## DnaJ-like subfamily A member 1 (I79_019991), Cricetulus griseus [G3I8V9]

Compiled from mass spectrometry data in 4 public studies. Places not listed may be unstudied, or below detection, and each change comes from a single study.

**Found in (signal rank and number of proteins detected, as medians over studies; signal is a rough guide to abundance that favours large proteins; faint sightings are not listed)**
• CHO-K1 cells [no. 1100 of 4400 (3 studies, 900 to 1400)]
• CHO-K1GS cells [no. 1800 of 4700 (1 study)]

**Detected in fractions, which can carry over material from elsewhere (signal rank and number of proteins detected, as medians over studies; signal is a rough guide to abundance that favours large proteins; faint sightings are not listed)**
• CHO cells, subcellular fractions pooled [no. 1100 of 4600 (1 study)]